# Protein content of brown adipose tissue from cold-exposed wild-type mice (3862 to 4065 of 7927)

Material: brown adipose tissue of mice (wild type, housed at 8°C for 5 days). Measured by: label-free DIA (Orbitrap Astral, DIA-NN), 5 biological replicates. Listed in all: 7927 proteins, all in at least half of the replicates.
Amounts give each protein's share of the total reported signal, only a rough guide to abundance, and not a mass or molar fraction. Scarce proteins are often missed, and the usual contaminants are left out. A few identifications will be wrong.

- Cgnl1 Cingulin-like protein 1  5.5 ppm
- Cdk17 Cyclin-dependent kinase 17  5.5 ppm
- Cyp4f14 Leukotriene-B4 omega-hydroxylase 3  5.5 ppm
- Galc Galactocerebrosidase  5.5 ppm
- Atp11c Phospholipid-transporting ATPase 11C  5.5 ppm
- Atg5 Autophagy protein 5  5.5 ppm
- Pelo Protein pelota homolog  5.5 ppm
- Otud4 OTU domain-containing protein 4  5.4 ppm
- Folh1 Glutamate carboxypeptidase 2  5.4 ppm
- Ptges Prostaglandin E synthase  5.4 ppm
- Acap2 Arf-GAP with coiled-coil, ANK repeat and PH domain-containing protein 2  5.4 ppm
- Ptpra Receptor-type tyrosine-protein phosphatase alpha  5.4 ppm
- Pla2g7 Platelet-activating factor acetylhydrolase  5.4 ppm
- Usp47 Ubiquitin carboxyl-terminal hydrolase 47  5.4 ppm
- Zc3h4 Zinc finger CCCH domain-containing protein 4  5.4 ppm
- Cpb2 Carboxypeptidase B2  5.4 ppm
- Tmc4 Voltage-gated chloride channel TMC4  5.4 ppm
- Stam2 Signal transducing adapter molecule 2  5.4 ppm
- Ppp2r5e Serine/threonine-protein phosphatase 2A 56 kDa regulatory subunit epsilon isoform  5.4 ppm
- Pcm1 Pericentriolar material 1 protein  5.4 ppm
- C1s1 Complement C1s-1 subcomponent  5.4 ppm
- Commd3 COMM domain-containing protein 3  5.4 ppm
- Slc25a15 Mitochondrial ornithine transporter 1  5.4 ppm
- F3 Tissue factor  5.4 ppm
- Dut Deoxyuridine 5'-triphosphate nucleotidohydrolase  5.4 ppm
- Syk Tyrosine-protein kinase SYK  5.4 ppm
- Oma1 Metalloendopeptidase OMA1, mitochondrial  5.4 ppm
- Heatr3 HEAT repeat-containing protein 3  5.4 ppm
- Mlx Max-like protein X  5.4 ppm
- Timm8a1 Mitochondrial import inner membrane translocase subunit Tim8 A  5.4 ppm
- Pgk2 Phosphoglycerate kinase 2  5.3 ppm
- Pnpla7 Patatin-like phospholipase domain-containing protein 7  5.3 ppm
- Nedd8 Ubiquitin-like protein NEDD8  5.3 ppm
- Exoc6b Exocyst complex component 6B  5.3 ppm
- F13b Coagulation factor XIII B chain  5.3 ppm
- Pi4k2a Phosphatidylinositol 4-kinase type 2-alpha  5.3 ppm
- Fas Tumor necrosis factor receptor superfamily member 6  5.3 ppm
- Plxna1 Plexin-A1  5.3 ppm
- Wbp11 WW domain-binding protein 11  5.3 ppm
- Epdr1 Mammalian ependymin-related protein 1  5.3 ppm
- Plek Pleckstrin  5.3 ppm
- Myh8 Myosin-8  5.3 ppm
- Cog4 Conserved oligomeric Golgi complex subunit 4  5.3 ppm
- Mbl2 Mannose-binding protein C  5.3 ppm
- Plekho2 Pleckstrin homology domain-containing family O member 2  5.3 ppm
- Vps50 Syndetin  5.3 ppm
- Gramd1b Protein Aster-B  5.3 ppm
- Kif3b Kinesin-like protein KIF3B  5.3 ppm
- Mtmr6 Phosphatidylinositol-3,5-bisphosphate 3-phosphatase MTMR6  5.3 ppm
- Manba Beta-mannosidase  5.3 ppm
- Camk1 Calcium/calmodulin-dependent protein kinase type 1  5.3 ppm
- Gng2 Guanine nucleotide-binding protein G(I)/G(S)/G(O) subunit gamma-2  5.3 ppm
- Eipr1 EARP and GARP complex-interacting protein 1  5.3 ppm
- Trim32 E3 ubiquitin-protein ligase TRIM32  5.3 ppm
- Fen1 Flap endonuclease 1  5.2 ppm
- Fry Protein furry homolog  5.2 ppm
- S100a4 Protein S100-A4  5.2 ppm
- Ada Adenosine deaminase  5.2 ppm
- Arfgap1 ADP-ribosylation factor GTPase-activating protein 1  5.2 ppm
- Bltp1 Bridge-like lipid transfer protein family member 1  5.2 ppm
- Rap2b Ras-related protein Rap-2b  5.2 ppm
- Plrg1 Pleiotropic regulator 1  5.2 ppm
- Nudcd2 NudC domain-containing protein 2  5.2 ppm
- Cc2d1b Coiled-coil and C2 domain-containing protein 1B  5.2 ppm
- Slc7a6 Y+L amino acid transporter 2  5.2 ppm
- Taok1 Serine/threonine-protein kinase TAO1  5.2 ppm
- Btd Biotinidase  5.2 ppm
- Tcof1 Treacle protein  5.2 ppm
- Tor1b Torsin-1B  5.2 ppm
- Kif13a Kinesin-like protein KIF13A  5.2 ppm
- Irgq Immunity-related GTPase family Q protein  5.2 ppm
- Pex11g Peroxisomal membrane protein 11C  5.2 ppm
- Yipf3 Protein YIPF3  5.2 ppm
- Glmp Glycosylated lysosomal membrane protein  5.2 ppm
- Pik3c3 Phosphatidylinositol 3-kinase catalytic subunit type 3  5.2 ppm
- Ddah1 N(G),N(G)-dimethylarginine dimethylaminohydrolase 1  5.2 ppm
- Dnajc2 DnaJ homolog subfamily C member 2  5.2 ppm
- Tek Angiopoietin-1 receptor  5.2 ppm
- Ppp1r21 Protein phosphatase 1 regulatory subunit 21  5.2 ppm
- Tnpo2 Transportin-2  5.1 ppm
- Chmp7 Charged multivesicular body protein 7  5.1 ppm
- Ttc1 Tetratricopeptide repeat protein 1  5.1 ppm
- Colec12 Collectin-12  5.1 ppm
- Cryab Alpha-crystallin B chain  5.1 ppm
- Pfkfb2 6-phosphofructo-2-kinase/fructose-2,6-bisphosphatase 2  5.1 ppm
- Ap1g2 AP-1 complex subunit gamma-like 2  5.1 ppm
- Cops8 COP9 signalosome complex subunit 8  5.1 ppm
- Akt1 RAC-alpha serine/threonine-protein kinase  5.1 ppm
- Cyth1 Cytohesin-1  5.1 ppm
- Engase Cytosolic endo-beta-N-acetylglucosaminidase  5.1 ppm
- Stat5b Signal transducer and activator of transcription 5B  5.1 ppm
- Larp7 La-related protein 7  5.1 ppm
- Mul1 Mitochondrial ubiquitin ligase activator of NFKB 1  5.1 ppm
- Tpcn1 Two pore calcium channel protein 1  5.1 ppm
- Stk39 STE20/SPS1-related proline-alanine-rich protein kinase  5.1 ppm
- Nup58 Nucleoporin p58/p45  5.1 ppm
- Tfr2 Transferrin receptor protein 2  5.1 ppm
- Spata22 Spermatogenesis-associated protein 22  5.1 ppm
- Casp7 Caspase-7  5.1 ppm
- Oard1 ADP-ribose glycohydrolase OARD1  5 ppm
- Ifi205a Interferon-activable protein 205-A  5 ppm
- Fadd FAS-associated death domain protein  5 ppm
- Ppp3cb Serine/threonine-protein phosphatase 2B catalytic subunit beta isoform  5 ppm
- Snrpc U1 small nuclear ribonucleoprotein C  5 ppm
- Unc93b1 Protein unc-93 homolog B1  5 ppm
- Amy1 Alpha-amylase 1  5 ppm
- Phldb1 Pleckstrin homology-like domain family B member 1  5 ppm
- Map7d1 MAP7 domain-containing protein 1  5 ppm
- Dpagt1 UDP-N-acetylglucosamine--dolichyl-phosphate N-acetylglucosaminephosphotransferase  5 ppm
- Degs1 Sphingolipid delta(4)-desaturase DES1  5 ppm
- Sugct Succinyl-CoA:glutarate CoA-transferase  5 ppm
- Nup155 Nuclear pore complex protein Nup155  5 ppm
- Bpnt2 Golgi-resident adenosine 3',5'-bisphosphate 3'-phosphatase  5 ppm
- Tgtp2/Tgtp1 T-cell-specific guanine nucleotide triphosphate-binding protein 2  5 ppm
- Ifnar2 Interferon alpha/beta receptor 2  5 ppm
- P3h1 Prolyl 3-hydroxylase 1  5 ppm
- Vps52 Vacuolar protein sorting-associated protein 52 homolog  5 ppm
- Prpsap1 Phosphoribosyl pyrophosphate synthase-associated protein 1  5 ppm
- Cdk4 Cyclin-dependent kinase 4  5 ppm
- Mfap2 Microfibrillar-associated protein 2  5 ppm
- Tapt1 Transmembrane anterior posterior transformation protein 1  5 ppm
- Trappc2 Trafficking protein particle complex subunit 2  5 ppm
- Rhbdd2 Rhomboid domain-containing protein 2  5 ppm
- Hectd1 E3 ubiquitin-protein ligase HECTD1  5 ppm
- Usp40 Ubiquitin carboxyl-terminal hydrolase 40  4.9 ppm
- Vta1 Vacuolar protein sorting-associated protein VTA1 homolog  4.9 ppm
- Pld4 5'-3' exonuclease PLD4  4.9 ppm
- Golga4 Golgin subfamily A member 4  4.9 ppm
- Iqsec1 IQ motif and SEC7 domain-containing protein 1  4.9 ppm
- Ptk2b Protein-tyrosine kinase 2-beta  4.9 ppm
- Mmd Monocyte to macrophage differentiation factor  4.9 ppm
- Gtf2a2 Transcription initiation factor IIA subunit 2  4.9 ppm
- Smap2 Stromal membrane-associated protein 2  4.9 ppm
- Gamt Guanidinoacetate N-methyltransferase  4.9 ppm
- Pikfyve 1-phosphatidylinositol 3-phosphate 5-kinase  4.9 ppm
- Rdh12 Retinol dehydrogenase 12  4.9 ppm
- Ppip5k1 Inositol hexakisphosphate and diphosphoinositol-pentakisphosphate kinase 1  4.9 ppm
- Frmd8 FERM domain-containing protein 8  4.9 ppm
- Lsg1 Large subunit GTPase 1 homolog  4.9 ppm
- Gpkow G-patch domain and KOW motifs-containing protein  4.9 ppm
- Rbm28 RNA-binding protein 28  4.9 ppm
- Marveld1 MARVEL domain-containing protein 1  4.9 ppm
- Rgs7 Regulator of G-protein signaling 7  4.9 ppm
- Sf3a2 Splicing factor 3A subunit 2  4.9 ppm
- Tm6sf1 Transmembrane 6 superfamily member 1  4.9 ppm
- Mocs2 Molybdopterin synthase catalytic subunit  4.9 ppm
- Supt4h1a/Supt4h1b Transcription elongation factor SPT4-A  4.8 ppm
- Elp4 Elongator complex protein 4  4.8 ppm
- Abracl Costars family protein ABRACL  4.8 ppm
- Znf22 Zinc finger protein 22  4.8 ppm
- Otud6b Deubiquitinase OTUD6B  4.8 ppm
- Gpc4 Glypican-4  4.8 ppm
- Stk3 Serine/threonine-protein kinase 3  4.8 ppm
- Nol6 Nucleolar protein 6  4.8 ppm
- Urgcp Up-regulator of cell proliferation  4.8 ppm
- Fbp1 Fructose-1,6-bisphosphatase 1  4.8 ppm
- Dus3l tRNA-dihydrouridine(47) synthase [NAD(P)(+)]-like  4.8 ppm
- Sirpa Tyrosine-protein phosphatase non-receptor type substrate 1  4.8 ppm
- Dgat2 Diacylglycerol O-acyltransferase 2  4.8 ppm
- Cebpb CCAAT/enhancer-binding protein beta  4.8 ppm
- Tmem234 Transmembrane protein 234  4.8 ppm
- Herc4 Probable E3 ubiquitin-protein ligase HERC4  4.8 ppm
- Grn Progranulin  4.8 ppm
- Gpx8 Probable glutathione peroxidase 8  4.8 ppm
- Polr2b DNA-directed RNA polymerase II subunit RPB2  4.8 ppm
- Eloa Elongin-A  4.8 ppm
- Arfgef1 Brefeldin A-inhibited guanine nucleotide-exchange protein 1  4.8 ppm
- Rbpms2 RNA-binding protein with multiple splicing 2  4.8 ppm
- Txnip Thioredoxin-interacting protein  4.7 ppm
- Tmem79 Transmembrane protein 79  4.7 ppm
- Washc1 WASH complex subunit 1  4.7 ppm
- Plxnb2 Plexin-B2  4.7 ppm
- Dnm3 Dynamin-3  4.7 ppm
- P01878 Ig alpha chain C region  4.7 ppm
- Myh7 Myosin-7  4.7 ppm
- Ggt5 Glutathione hydrolase 5 proenzyme  4.7 ppm
- Armh3 Armadillo-like helical domain-containing protein 3  4.7 ppm
- Nqo1 NAD(P)H dehydrogenase [quinone] 1  4.7 ppm
- Man2b2 Epididymis-specific alpha-mannosidase  4.7 ppm
- Bltp3b Bridge-like lipid transfer protein family member 3B  4.7 ppm
- Kank1 KN motif and ankyrin repeat domains 1  4.7 ppm
- Gstm4 Glutathione S-transferase Mu 4  4.7 ppm
- Iqgap2 Ras GTPase-activating-like protein IQGAP2  4.7 ppm
- Fgf1 Fibroblast growth factor 1  4.7 ppm
- Kiaa2013 Uncharacterized protein KIAA2013  4.7 ppm
- Babam1 BRISC and BRCA1-A complex member 1  4.7 ppm
- Gigyf2 GRB10-interacting GYF protein 2  4.7 ppm
- Xrcc5 X-ray repair cross-complementing protein 5  4.7 ppm
- Camk2g Calcium/calmodulin-dependent protein kinase type II subunit gamma  4.7 ppm
- She SH2 domain-containing adapter protein E  4.7 ppm
- Smarce1 SWI/SNF-related matrix-associated actin-dependent regulator of chromatin subfamily E member 1  4.7 ppm
- Arap1 Arf-GAP with Rho-GAP domain, ANK repeat and PH domain-containing protein 1  4.7 ppm
- Cd274 Programmed cell death 1 ligand 1  4.7 ppm
- Rdh11 Retinol dehydrogenase 11  4.6 ppm
- Rab24 Ras-related protein Rab-24  4.6 ppm
- Dcxr L-xylulose reductase  4.6 ppm
- Lamtor5 Ragulator complex protein LAMTOR5  4.6 ppm
- Mycbp2 E3 ubiquitin-protein ligase MYCBP2  4.6 ppm
- Rad50 DNA repair protein RAD50  4.6 ppm
- Hddc2 5'-deoxynucleotidase HDDC2  4.6 ppm
- Wdr81 WD repeat-containing protein 81  4.6 ppm
- Selenoh Selenoprotein H  4.6 ppm
- Mettl13 eEF1A lysine and N-terminal methyltransferase  4.6 ppm
- Smc4 Structural maintenance of chromosomes protein 4  4.6 ppm